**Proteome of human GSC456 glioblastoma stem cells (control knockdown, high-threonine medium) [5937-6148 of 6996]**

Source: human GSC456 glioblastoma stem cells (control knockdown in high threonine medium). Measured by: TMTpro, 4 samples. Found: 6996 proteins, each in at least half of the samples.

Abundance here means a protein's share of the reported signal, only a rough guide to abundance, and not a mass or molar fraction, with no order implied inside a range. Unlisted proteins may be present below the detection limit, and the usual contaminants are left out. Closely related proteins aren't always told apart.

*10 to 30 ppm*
Acyl-coenzyme A thioesterase 1 (ACOT1) [Q86TX2]; Acylphosphatase (ACYP2) [U3KQL2]; N(4)-(beta-N-acetylglucosaminyl)-L-asparaginase (AGA) [P20933]; Angiotensinogen (AGT) [P01019]; A-kinase anchor protein 10, mitochondrial (AKAP10) [O43572]; A-kinase anchor protein 11 (AKAP11) [Q9UKA4]; A-kinase anchor protein 4 (AKAP4) [Q5JQC9]; Aldo-keto reductase family 1 member B15 (AKR1B15) [C9JRZ8]; Aldehyde dehydrogenase family 3 member B1 (ALDH3B1) [P43353]; Ankyrin repeat domain-containing protein 16 (ANKRD16) [Q6P6B7]; AP-5 complex subunit zeta-1 (AP5Z1) [O43299]; Amyloid-beta A4 precursor protein-binding family A member 3 (APBA3) [O96018]; DNA dC->dU-editing enzyme APOBEC-3B (APOBEC3B) [Q9UH17]; Apolipoprotein E (APOE) [P02649]; ADP-ribosylation factor-like protein 13B (ARL13B) [Q3SXY8]; Autophagy-related protein 13 (ATG13) [O75143]; Copper-transporting ATPase 2 (ATP7B) [P35670]; ATP synthase mitochondrial F1 complex assembly factor 2 (ATPAF2) [Q8N5M1]; Beta-1,3-glucosyltransferase (B3GLCT) [Q6Y288]; Bcl2-associated agonist of cell death (BAD) [Q92934]; BCAS3 microtubule associated cell migration factor (BCAS3) [Q9H6U6]; Baculoviral IAP repeat-containing protein 2 (BIRC2) [E9PMH5]; BLOC-1-related complex subunit 8 (BORCS8) [Q96FH0]; UPF0235 protein C15orf40 (C15orf40) [Q8WUR7]; UPF0711 protein C18orf21 (C18orf21) [Q32NC0]; Bombesin receptor-activated protein C6orf89 (C6orf89) [Q6UWU4]; Cell adhesion molecule 4 (CADM4) [Q8NFZ8].
Calcium-binding and coiled-coil domain-containing protein 1 (CALCOCO1) [Q9P1Z2]; Chromobox protein homolog 8 (CBX8) [Q9HC52]; Coiled-coil domain-containing protein 82 (CCDC82) [A0A2R8YE98]; Pre-mRNA-processing factor 17 (CDC40) [Q5SRN1]; Cdc42 effector protein 3 (CDC42EP3) [Q9UKI2]; Centrosomal protein of 85 kDa (CEP85) [Q6P2H3]; Chromodomain-helicase-DNA-binding protein 1 (CHD1) [O14646]; H(+)/Cl(-) exchange transporter 5 (CLCN5) [P51795]; Cap-specific mRNA (nucleoside-2'-O-)-methyltransferase 2 (CMTR2) [A0A0U1RRB3]; cDNA, FLJ78954, highly similar to CCR4-NOT transcription complex subunit 8 (CNOT8) [B7Z9U0]; Cytochrome c oxidase subunit 6A1, mitochondrial (COX6A1) [P12074]; DDB1- and CUL4-associated factor 5 (DCAF5) [Q96JK2]; Sphingolipid delta(4)-desaturase DES1 (DEGS1) [O15121]; GATOR complex protein DEPDC5 (DEPDC5) [A0A2R8YEW8]; Derlin-2 (DERL2) [Q9GZP9]; Diacylglycerol O-acyltransferase 1 (DGAT1) [A0A0A0MR74]; Diacylglycerol kinase (DGKH) [A0A0D9SFR6]; Disks large homolog 5 (DLG5) [Q8TDM6]; Dedicator of cytokinesis protein 8 (DOCK8) [Q8NF50]; Dedicator of cytokinesis protein 9 (DOCK9) [A0A088AWN3]; Dipeptidyl peptidase 4 (DPP4) [P27487]; tRNA-uridine aminocarboxypropyltransferase 1 (DTWD1) [Q8N5C7]; Probable E3 ubiquitin-protein ligase DTX2 (DTX2) [Q86UW9]; Cytoplasmic dynein 2 intermediate chain 2 (DYNC2I2) [Q96EX3]; ELAV-like protein 4 (ELAVL4) [P26378]; ETS-related transcription factor Elf-2 (ELF2) [Q15723]; ELM2 and SANT domain-containing protein 1 (ELMSAN1) [A0A0A0MSU2].
Very long chain fatty acid elongase 6 (ELOVL6) [Q9H5J4]; Cytosolic endo-beta-N-acetylglucosaminidase (ENGASE) [Q8NFI3]; EPH receptor B4, isoform CRA_b (EPHB4) [Q96L35]; EVI5-like protein (EVI5L) [Q96CN4]; Junctional adhesion molecule A (F11R) [Q9Y624]; Protein FAM117B (FAM117B) [Q6P1L5]; Protein FAM76A (FAM76A) [Q8TAV0]; Protein FAM8A1 (FAM8A1) [Q9UBU6]; FERM, ARHGEF and pleckstrin domain-containing protein 2 (FARP2) [O94887]; IgG receptor FcRn large subunit p51 (FCGRT) [P55899]; FHF complex subunit HOOK interacting protein 2A (FHIP2A) [Q5W0V3]; Acyl-coenzyme A diphosphatase FITM2 (FITM2) [Q8N6M3]; Folliculin-interacting protein 1 (FNIP1) [A0A087WX11]; FERM domain-containing protein 6 (FRMD6) [G3V4T7]; FERM domain-containing protein 8 (FRMD8) [Q9BZ67]; FUN14 domain-containing protein 1 (FUNDC1) [Q8IVP5]; FUN14 domain-containing protein 2 (FUNDC2) [Q9BWH2]; UAP56-interacting factor (FYTTD1) [Q96QD9]; Frizzled-3 (FZD3) [Q9NPG1]; Polypeptide N-acetylgalactosaminyltransferase 4 (GALNT4) [Q8N4A0]; FAD-linked sulfhydryl oxidase ALR (GFER) [P55789]; ADP-ribosylation factor-binding protein GGA3 (GGA3) [J3KSS7]; Gamma-glutamylaminecyclotransferase (GGACT) [Q9BVM4]; Guanine nucleotide-binding protein G(I)/G(S)/G(O) subunit gamma-5 (GNG5) [P63218]; Glypican-6 (GPC6) [Q9Y625]; Histone H1.3 (H1-3) [P16402]; Headcase protein homolog (HECA) [Q9UBI9].
DNA-binding protein inhibitor ID-3 (ID3) [Q02535]; Insulin-like growth factor-binding protein-like 1 (IGFBPL1) [Q8WX77]; IQ calmodulin-binding motif-containing protein 1 (IQCB1) [Q15051]; Integral membrane protein 2B (ITM2B) [Q9Y287]; Inositol 1,4,5-trisphosphate receptor-interacting protein-like 2 (ITPRIPL2) [Q3MIP1]; Janus kinase and microtubule-interacting protein 3 (JAKMIP3) [Q5VZ66]; Probable JmjC domain-containing histone demethylation protein 2C (JMJD1C) [A0A1W2PNZ9]; Transcription factor JunD (JUND) [P17535]; Vascular endothelial growth factor receptor 2 (KDR) [P35968]; Uncharacterized protein KIAA0513 (KIAA0513) [O60268]; Kinesin-like protein KIF21B (KIF21B) [O75037]; Kinesin-like protein KIF2C (KIF2C) [Q99661]; Kelch-like protein 22 (KLHL22) [Q53GT1]; Histone-lysine N-methyltransferase 2D (KMT2D) [O14686]; KxDL motif-containing protein 1 (KXD1) [M0R228]; DNA ligase (LIG4) [A0A0C4DGV9]; LIM domain kinase 1 (LIMK1) [E9PC47]; Protein lin-9 homolog (LIN9) [C9J5J4]; Leucine-rich repeats and immunoglobulin-like domains protein 1 (LRIG1) [Q96JA1]; U6 snRNA-associated Sm-like protein LSm3 (LSM3) [P62310]; LYR motif-containing protein 2 (LYRM2) [Q9NU23]; Melanoma-associated antigen D4 (MAGED4) [Q96JG8]; Mastermind-like protein 2 (MAML2) [A0A087X0G5]; Glycoprotein endo-alpha-1,2-mannosidase (MANEA) [Q5SRI9]; MAP7 domain-containing protein 2 (MAP7D2) [Q96T17]; Serine/threonine-protein kinase greatwall (MASTL) [Q96GX5]; Myc-associated zinc finger protein (MAZ) [P56270].
RNA-binding E3 ubiquitin-protein ligase MEX3C (MEX3C) [Q5U5Q3]; Max-binding protein MNT (MNT) [Q99583]; Mpv17-like protein 2 (MPV17L2) [Q567V2]; Small ribosomal subunit protein uS14m (MRPS14) [O60783]; NADH-ubiquinone oxidoreductase chain 5 (MT-ND5) [P03915]; Microtubule cross-linking factor 1 (MTCL1) [Q9Y4B5]; Mitochondrial nucleoid-associated protein 1 (MTNAP1) [Q9BSJ5]; Unconventional myosin-IXa (MYO9A) [H3BRD5]; Condensin-2 complex subunit G2 (NCAPG2) [Q86XI2]; Nck-associated protein 5-like (NCKAP5L) [H7C1V4]; NADPH-dependent diflavin oxidoreductase 1 (NDOR1) [Q9UHB4]; Protein NDRG2 (NDRG2) [H0YJT9]; NADH dehydrogenase (ubiquinone) complex I, assembly factor 6 (NDUFAF6) [A0A075B6P0]; Neuropilin and tolloid-like protein 2 (NETO2) [H3BM37]; Protein Niban 1 (NIBAN1) [Q9BZQ8]; NF-kappa-B inhibitor-interacting Ras-like protein 2 (NKIRAS2) [Q9NYR9]; Nodal modulator 1 (NOMO1) [A0A0G2JN29]; Non-structural maintenance of chromosomes element 4 homolog A (NSMCE4A) [Q9NXX6]; NTF2-related export protein 1 (NXT1) [Q9UKK6]; OTU domain-containing protein 4 (OTUD4) [Q01804]; Phosphofurin acidic cluster sorting protein 2 (PACS2) [Q86VP3]; Serine/threonine-protein kinase PAK 3 (PAK3) [O75914]; E3 ubiquitin-protein ligase PDZRN3 (PDZRN3) [Q9UPQ7]; Peroxisome biogenesis factor 10 (PEX10) [O60683]; Peroxisomal ATPase PEX6 (PEX6) [Q13608]; PHD finger protein 10 (PHF10) [Q8WUB8]; Homeobox protein PKNOX1 (PKNOX1) [P55347].
Pleckstrin homology domain-containing family A member 2 (PLEKHA2) [Q9HB19]; DNA-directed RNA polymerases I and III subunit RPAC2 (POLR1D) [P0DPB6]; Protein O-linked-mannose beta-1,4-N-acetylglucosaminyltransferase 2 (POMGNT2) [Q8NAT1]; Proteasome maturation protein (POMP) [Q9Y244]; Pyridine nucleotide-disulfide oxidoreductase domain-containing protein 1 (PYROXD1) [Q8WU10]; Ras-related protein Rab-6D (RAB6D) [Q53S08]; RPA-related protein RADX (RADX) [Q6NSI4]; Putative RNA-binding protein 15B (RBM15B) [Q8NDT2]; Transcription factor RelB (RELB) [Q01201]; Regulatory factor X-associated protein (RFXAP) [O00287]; Rho-related GTP-binding protein RhoC (RHOC) [Q5JR08]; E3 ubiquitin-protein ligase RNF149 (RNF149) [Q8NC42]; E3 ubiquitin-protein ligase RNF181 (RNF181) [Q9P0P0]; Ribosomal protein eL42-like (RPL36AL) [Q969Q0]; Retinoic acid receptor RXR-alpha (RXRA) [P19793]; Syndecan-3 (SDC3) [O75056]; Semaphorin-7A (SEMA7A) [O75326]; SH2B adapter protein 1 (SH2B1) [Q9NRF2]; SH3 domain-containing protein 19 (SH3D19) [A0A0U1RQE4]; E3 ubiquitin-protein ligase SHPRH (SHPRH) [A0A0D9SFM0]; S-phase kinase-associated protein 2 (SKP2) [A0A0A0MTL5]; Solute carrier family 23 member 2 (SLC23A2) [Q9UGH3]; Zinc transporter 7 (SLC30A7) [Q8NEW0]; Solute carrier family 35 member E1 (SLC35E1) [H7C1I0]; Zinc transporter ZIP1 (SLC39A1) [Q5T4K3]; Choline transporter-like protein 1 (SLC44A1) [Q8WWI5]; Sodium- and chloride-dependent GABA transporter 3 (SLC6A11) [P48066].
snRNA-activating protein complex subunit 4 (SNAPC4) [Q5SXM2]; Small nuclear ribonucleoprotein F (SNRPF) [P62306]; Sorting nexin-14 (SNX14) [D6RJG9]; Suppressor of tumorigenicity 7 protein (ST7) [E7EPW5]; StAR-related lipid transfer protein 3 (STARD3) [J3QLM1]; Protein SYS1 homolog (SYS1) [Q8N2H4]; Synaptotagmin-11 (SYT11) [Q9BT88]; TBC1 domain family member 20 (TBC1D20) [Q96BZ9]; TBC1 domain family member 22B (TBC1D22B) [Q9NU19]; Transcription factor E2-alpha (TCF3) [P15923]; Tectonin beta-propeller repeat-containing protein 2 (TECPR2) [O15040]; Terminal nucleotidyltransferase 4B (TENT4B) [Q8NDF8]; Testis-expressed protein 30 (TEX30) [Q5JUR7]; Toll-like receptor 3 (TLR3) [O15455]; Trinucleotide repeat-containing gene 6C protein (TNRC6C) [Q9HCJ0]; E3 ubiquitin-protein ligase TRIM22 (TRIM22) [Q8IYM9]; Hamartin (TSC1) [A0A2R8Y5N2]; tRNA-splicing endonuclease subunit Sen15 (TSEN15) [Q8WW01]; Testis-specific Y-encoded-like protein 1 (TSPYL1) [Q9H0U9]; Tubulin--tyrosine ligase (TTL) [Q8NG68]; Tubulin beta-2A chain (TUBB2A) [Q13885]; Thioredoxin-like protein 4B (TXNL4B) [Q9NX01]; Ubiquitin-conjugating enzyme E2 S (UBE2S) [Q16763]; Ubiquitin-protein ligase E3B (UBE3B) [Q7Z3V4]; Upstream-binding protein 1 (UBP1) [Q9NZI7]; E3 ubiquitin-protein ligase UBR3 (UBR3) [Q6ZT12]; Upstream stimulatory factor 1 (USF1) [P22415].
Ubiquitin carboxyl-terminal hydrolase 12 (USP12) [O75317]; Uronyl 2-sulfotransferase (UST) [Q9Y2C2]; rRNA-processing protein UTP23 homolog (UTP23) [Q9BRU9]; Intermembrane lipid transfer protein VPS13B (VPS13B) [Q7Z7G8]; GATOR complex protein WDR24 (WDR24) [A0A3B3ISA1]; Protein yippee-like 5 (YPEL5) [P62699]; Zinc finger and BTB domain-containing protein 1 (ZBTB1) [Q9Y2K1]; Zinc finger and BTB domain-containing protein 11 (ZBTB11) [O95625]; Zinc finger and BTB domain-containing protein 14 (ZBTB14) [O43829]; Transcriptional regulator Kaiso (ZBTB33) [Q86T24]; Zinc finger and BTB domain-containing protein 40 (ZBTB40) [F8WAI8]; Palmitoyltransferase (ZDHHC1) [I3L202]; Zinc finger protein 277 (ZNF277) [Q9NRM2]; Zinc finger protein 574 (ZNF574) [Q6ZN55]; Zinc finger HIT domain-containing protein 2 (ZNHIT2) [Q9UHR6].

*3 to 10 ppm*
Chloride intracellular channel protein 2 (CLIC2) [O15247]; Phylloquinone omega-hydroxylase CYP4F11 (CYP4F11) [F8W978]; 7-methylguanosine phosphate-specific 5'-nucleotidase (NT5C3B) [Q969T7]; Peptidyl-glycine alpha-amidating monooxygenase (PAM) [P19021]; PHD finger protein 14 (PHF14) [O94880]; Sex comb on midleg-like protein 2 (SCML2) [Q9UQR0]; Synaptopodin (SYNPO) [Q8N3V7]; Transcription factor 4 (TCF4) [H3BTP3].